## PA4992 – NADP-dependent oxidoreductase domain-containing protein in Pseudomonas aeruginosa

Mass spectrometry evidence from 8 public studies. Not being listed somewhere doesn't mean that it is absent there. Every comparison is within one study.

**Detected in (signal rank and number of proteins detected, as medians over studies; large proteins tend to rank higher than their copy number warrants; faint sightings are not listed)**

cultured cells  rank 1400 of 3500 (6 studies, 980 to 2100)
cultured cells (Pseudomonas aeruginosa with Pseudomonas phage phiKZ)  rank 1400 of 3000 (2 studies, 1200 to 1500)
cultured cells (Pseudomonas aeruginosa with Pseudomonas phage WCHPA-P1)  rank 1700 of 3400 (1 study)

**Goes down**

carbenicillin (4 h) vs untreated 4 h control [Pseudomonas aeruginosa clinical isolate LESB58 grown in cation-adjusted Mueller-Hinton broth]: 1.8x (n=4)